## Claspin (Clspn), Mus musculus

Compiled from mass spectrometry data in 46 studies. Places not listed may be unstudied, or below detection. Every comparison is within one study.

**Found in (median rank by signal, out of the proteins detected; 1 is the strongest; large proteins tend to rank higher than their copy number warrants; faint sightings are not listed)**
mast cells  no. 3200 of 6600 (1 study)
blood progenitor cells  no. 3600 of 8300 (1 study)
spermatocytes  no. 3400 of 7000 (1 study)
bone marrow-derived macrophages  no. 3700 of 7800 (1 study)
spleen  no. 4000 of 8300 (2 studies, 2900 to 5100)
posterior presomitic mesoderm  no. 3800 of 7400 (1 study)
CD8+ T cells  no. 3800 of 7300 (4 studies, 3000 to 4700)
cortical GFP-negative cells  no. 3000 of 4700 (1 study)
embryonic stem cells  no. 3200 of 5000 (3 studies, 2500 to 4000)
B cells  no. 3900 of 7500 (1 study)
somites  no. 4000 of 7500 (1 study)
embryonic fibroblasts  no. 4100 of 7700 (1 study)
mIMCD3 cells  no. 3600 of 5500 (1 study)
anterior presomitic mesoderm  no. 4300 of 7500 (1 study)
MH22a cells  no. 3900 of 6300 (1 study)
immortalized bone marrow-derived macrophages  no. 3500 of 5100 (1 study)
tenocytes  no. 4300 of 6200 (1 study)
Th2 cells  no. 4600 of 7200 (1 study)
CD4+ T cells  no. 4600 of 7100 (1 study)
spermatogonia  no. 4700 of 7300 (1 study)
IMG microglial cells  no. 5100 of 8300 (1 study)
MIN6 cells  no. 5600 of 8300 (1 study)

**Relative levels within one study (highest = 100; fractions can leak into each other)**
fractions of neural stem cells: nucleus 100, whole 53, cytosol 38

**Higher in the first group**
CD19+ B cells sorted from lymph nodes of adult C57BL/6 mice | LPS and IL-4 (24 h) vs naive | quantified only in LPS + IL-4 (n=3)
B cells purified from lymph nodes of adult C57BL/6 mice | anti-CD40 (40 h) vs naive | quantified only in CD40 (n=3)
B cells purified from lymph nodes of adult C57BL/6 mice | anti-CD40 + IL-4 (40 h) vs naive | quantified only in CD40 + IL-4 (n=3)
B cells purified from lymph nodes of adult C57BL/6 mice | anti-IgM (40 h) vs naive | quantified only in IgM (n=3)
B cells purified from lymph nodes of adult C57BL/6 mice | anti-IgM + anti-CD40 (40 h) vs naive | quantified only in IgM + CD40 (n=3); this study has 2 more such comparisons
brain of C57BL/6J mice | 4 weeks vs 1 week of age | 2.8-fold (n=9)
activated OT-1 CD8 T cells expanded in culture from mouse lymph nodes, fixed and sorted by cell cycle phase | late G1 (high phospho-Rb) vs G0/early G1 (low phospho-Rb) | 3.1-fold (n=3)
CD8+ T cells from wild-type mice | CD3/CD28 stimulation for 48 h vs not stimulated, Foxk1 knockout | quantified only in KO 48 h (n=4)
mouse embryonic fibroblasts and early iPSC colonies during reprogramming with Yamanaka factors | CYLD-deficient vs wild-type, day 4 of reprogramming | 2-fold (n=3)
medium conditioned for 24 h by gonadal white adipose tissue adipocytes from high-fat-diet-fed mice | medium from Atg7 knockout adipocytes vs medium from wild type adipocytes, both on high-fat diet | 2.1-fold (n=4)
immortalized adult-derived mouse microglial (IMG) cells | Kdm5b knockout pool vs wild type | 1.9-fold (n=3)
intestinal epithelial cells isolated from the colon of mice | wild-type Citrobacter rodentium infection vs uninfected | 2.3-fold (n=2)
sorted male germ cells from mouse testis | early diplotene vs late pachytene spermatocytes | 3.4-fold (n=3)

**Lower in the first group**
splenic B cells from Cd23-cre mice activated for 24 h on CD40L-expressing feeder cells with IL-4 | Eif4a1 knockout vs wild type | 22-fold (n=3)
splenic follicular B cells from mice, sorted and activated in culture with anti-IgM and IL-4 for 24 h | Myc knockout vs control | quantified only in Control (n=3)
splenic CD23+ B cells from mice, purified and stimulated in vitro | TLR9 ligand added vs none, in wild-type B cells stimulated with anti-IgM and anti-CD40 | 1.7-fold (n=4)
splenic CD23+ B cells from mice, purified and stimulated in vitro | TLR9 ligand added vs none, in Rock1 knockout B cells stimulated with anti-IgM and anti-CD40 | 1.8-fold (n=4)
cultured Kras-driven mouse cancer cells (PMXS vector control line) | 24 h starvation vs untreated | 1.4-fold (n=3)
mouse embryonic fibroblasts with wild-type eIF2α (S/S) | 200 nM halofuginone (5 h) vs untreated, in eIF2α S/S cells | 1.5-fold (n=2)
mouse embryonic fibroblasts with non-phosphorylatable eIF2α (S51A, A/A) | 200 nM halofuginone (5 h) vs untreated, in eIF2α A/A cells | 1.5-fold (n=2)
mouse EPP2 pancreatic cancer cells with doxycycline-induced Cas9 | Ctu1 knockout vs control, both with 50 nM rapamycin | 2.2-fold (n=5)
mouse EPP2 pancreatic cancer cells with doxycycline-induced Cas9 | Elp3 knockout vs control, both with 50 nM rapamycin | 2.4-fold (n=5)
mouse EPP2 pancreatic cancer cells with doxycycline-induced Cas9 | 50 nM rapamycin (40 h) vs DMSO in Ctu1 knockout cells | 1.9-fold (n=5)
mouse EPP2 pancreatic cancer cells with doxycycline-induced Cas9 | 50 nM rapamycin (40 h) vs DMSO in Elp3 knockout cells | 2.5-fold (n=5)
immortalised bone marrow-derived macrophages (iBMDM) from mice, control sgRNA | LPS (6 h) vs untreated | 1.7-fold (n=4)
cultured primary mouse mast cells | IL-4 and IL-33 vs untreated | 1.6-fold (n=4)
cultured primary mouse mast cells | IgE, IL-4 and IL-33 vs untreated | 1.9-fold (n=4)
MutuDC dendritic cell line from mouse | CpG vs mock | 7.5-fold (n=3)
sorted male germ cells from mouse testis | zygotene vs leptotene spermatocytes | 11-fold (n=3)
spleen of C57BL/6J mice | 4 weeks vs 1 week of age | 1.7-fold (n=10)
splenic B cells from adult C57BL/6J mice | fluvastatin pre-treatment vs none, both LPS + IL-4 in normal medium | 1.9-fold (n=4)
in vitro-expanded IL-17-producing γδ T cells from mouse lymph nodes | IL-1β and IL-23 (psoriatic) vs IL-7 alone (homeostatic) | 2.1-fold (n=12)

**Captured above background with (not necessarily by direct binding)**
streptavidin pull-downs of EdU-labelled DNA-bound proteins from murine polyomavirus-infected C57 mouse embryonic fibroblasts | EdU pulse-chase (2 h) vs DMSO control with 2 h chase | quantified only in Chase EdU (n=5)
streptavidin pull-downs of biotinylated proteins from S-phase synchronized mouse NIH3T3 cells | MCM2-TurboID pull-down vs control | quantified only in MCM2 (n=2)
streptavidin pull-downs of biotinylated proteins from S-phase synchronized mouse NIH3T3 cells | POLE3-TurboID pull-down vs control | quantified only in POLE3 (n=2)
streptavidin pull-downs of biotinylated proteins from S-phase synchronized mouse NIH3T3 cells | POLE4-TurboID pull-down vs control | quantified only in POLE4 (n=2)

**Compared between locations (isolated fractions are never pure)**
mouse neural stem cells | nucleus vs whole cell input | 1.8-fold higher (n=4)
mouse neural stem cells | nucleus vs cytosol | 2.5-fold higher (n=4)

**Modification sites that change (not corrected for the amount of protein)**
S1133 phosphorylation (Q80YR7): mouse NIH3T3 cell clones stably expressing human Erk1 | day 3 vs day 1 after plating, wild-type Erk1 | 2.4-fold lower (n=3)
S1133 phosphorylation (Q80YR7): mouse NIH3T3 cell clones stably expressing human Erk1 | day 3 vs day 1 after plating, Erk1 R84H | 2.2-fold lower (n=3)
S1265 phosphorylation (Q80YR7): mouse NIH3T3 cell clones stably expressing human Erk1 | day 3 vs day 1 after plating, wild-type Erk1 | 3.5-fold lower (n=3)
S1265 phosphorylation (Q80YR7): mouse NIH3T3 cell clones stably expressing human Erk1 | day 3 vs day 1 after plating, Erk1 R84H | 5.9-fold lower (n=3)
S1265 phosphorylation (Q80YR7): mouse NIH3T3 cell clones stably expressing human Erk1 | BVD-523 vs no inhibitor, Erk1 R84S, day 3 | 2-fold lower (n=3)
S1292 phosphorylation (Q80YR7): mouse embryonic stem cells grown in SILAC medium | etoposide (0.5 µM, 4 h) vs untreated | 1.7-fold lower (n=2)
S26 phosphorylation (Q80YR7): mouse Ba/F3 pro-B cells expressing JAK2 | JAK2 V617F vs wild-type JAK2, both untreated | 2.4-fold higher (n=4)
S26 phosphorylation (Q80YR7): mouse Ba/F3 pro-B cells expressing JAK2 | EPO vs untreated, wild-type JAK2 | 2.2-fold lower (n=4)
S26 phosphorylation (Q80YR7): mouse Ba/F3 pro-B cells expressing JAK2 | ruxolitinib and EPO vs EPO alone, wild-type JAK2 | 2.3-fold higher (n=4)
S26 phosphorylation (Q80YR7): mouse embryonic stem cells (E14TG2a) differentiated towards epiblast-like cells | 72 h of epiblast-like cell induction vs untreated | 1.9-fold higher (n=4)
S42 and/or S46 phosphorylation (Q80YR7): mouse Ba/F3 pro-B cells expressing JAK2 | JAK2 V617F vs wild-type JAK2, both untreated | 2.3-fold higher (n=4)
S424 phosphorylation (Q80YR7): mouse Ba/F3 pro-B cells expressing JAK2 | JAK2 V617F vs wild-type JAK2, both untreated | 1.8-fold higher (n=4)
S424 phosphorylation (Q80YR7): mouse Ba/F3 pro-B cells expressing JAK2 | EPO vs untreated, wild-type JAK2 | quantified only in WT untreated (n=4)
S424 phosphorylation (Q80YR7): mouse Ba/F3 pro-B cells expressing JAK2 V617F | Ybx1 shRNA knockdown vs non-targeting shRNA | 2.4-fold lower (n=4)
S424 phosphorylation (Q80YR7): mouse embryonic stem cells grown in SILAC medium | cisplatin (5 µM, 4 h) vs untreated | 2.3-fold higher (n=6)
S424 phosphorylation (Q80YR7): mouse embryonic stem cells grown in SILAC medium | etoposide (0.5 µM, 4 h) vs untreated | 1.8-fold higher (n=2)
S46 phosphorylation (Q80YR7): mouse Ba/F3 pro-B cells expressing JAK2 V617F | Ybx1 shRNA knockdown vs non-targeting shRNA | 1.5-fold higher (n=4)
S46 phosphorylation (Q80YR7): mouse embryonic stem cells grown in SILAC medium | etoposide (0.5 µM, 4 h) vs untreated | 2.5-fold lower (n=2)
S551 phosphorylation (Q80YR7): mouse Ba/F3 pro-B cells expressing JAK2 V617F | Ybx1 shRNA knockdown vs non-targeting shRNA | 8.3-fold lower (n=4)
S65 and/or S67 phosphorylation (Q80YR7): mouse Ba/F3 cells expressing FLT3-ITD with the insertion in the juxtamembrane domain | quizartinib (24 h) vs untreated | 4.9-fold lower (n=4)
S65 and/or S67 phosphorylation (Q80YR7): mouse Ba/F3 cells expressing FLT3-ITD with the insertion in the tyrosine kinase domain | quizartinib (24 h) vs untreated | 3-fold lower (n=4)
S711 phosphorylation (Q80YR7): mouse Ba/F3 pro-B cells expressing JAK2 V617F | Ybx1 shRNA knockdown vs non-targeting shRNA | 2.2-fold higher (n=4)
S740 phosphorylation (UID89607): mouse IB10 embryonic stem cells | 0.1 Gy X-rays vs unirradiated, 0.5 h after irradiation | 1.6-fold higher (n=6)
S740 phosphorylation (UID89607): mouse IB10 embryonic stem cells | 0.1 Gy X-rays vs unirradiated, 24 h after irradiation | 2.8-fold higher (n=6)
S742 phosphorylation (Q80YR7): mouse Ba/F3 pro-B cells expressing JAK2 V617F | Ybx1 shRNA knockdown vs non-targeting shRNA | 1.6-fold higher (n=4)
S742 phosphorylation (UID89609): mouse IB10 embryonic stem cells | 0.1 Gy X-rays vs unirradiated, 0.5 h after irradiation | 1.6-fold higher (n=6)
S742 phosphorylation (UID89609): mouse IB10 embryonic stem cells | 0.1 Gy X-rays vs unirradiated, 24 h after irradiation | 2.5-fold higher (n=6)
S785 phosphorylation (Q80YR7): mouse Ba/F3 pro-B cells expressing JAK2 | JAK2 V617F vs wild-type JAK2, both untreated | quantified only in V617F untreated (n=4)
S785 phosphorylation (Q80YR7): mouse embryonic stem cells grown in SILAC medium | etoposide (0.5 µM, 4 h) vs untreated | 1.5-fold lower (n=2)
S787 phosphorylation (Q80YR7): mouse Ba/F3 pro-B cells expressing JAK2 | ruxolitinib and EPO vs EPO alone, wild-type JAK2 | 1.5-fold higher (n=4)
S787 phosphorylation (Q80YR7): mouse NIH3T3 cell clones stably expressing human Erk1 | day 3 vs day 1 after plating, wild-type Erk1 | 3.6-fold lower (n=3)
S787 phosphorylation (Q80YR7): mouse NIH3T3 cell clones stably expressing human Erk1 | day 3 vs day 1 after plating, Erk1 R84S | 4.2-fold lower (n=3)
S823 phosphorylation (Q80YR7): ULK1/ULK2 double knockout mouse embryonic fibroblasts | HBSS starvation (1 h) vs fed DMEM, in ULK1-re-expressing cells | 1.7-fold lower (n=5)
S823 phosphorylation (Q80YR7): mouse embryonic stem cells grown in SILAC medium | cisplatin (5 µM, 4 h) vs untreated | 1.6-fold higher (n=6)
S932 phosphorylation (Q80YR7): mouse Ba/F3 cells expressing FLT3-ITD with the insertion in the juxtamembrane domain | quizartinib (24 h) vs untreated | 2.6-fold lower (n=4)
S941 phosphorylation (Q80YR7): mouse Ba/F3 pro-B cells expressing JAK2 V617F | MEK inhibitor vs DMSO | quantified only in MEK inhibitor (n=4)
T702 phosphorylation (Q80YR7): mouse Ba/F3 pro-B cells expressing JAK2 V617F | Ybx1 shRNA knockdown vs non-targeting shRNA | 1.7-fold higher (n=4)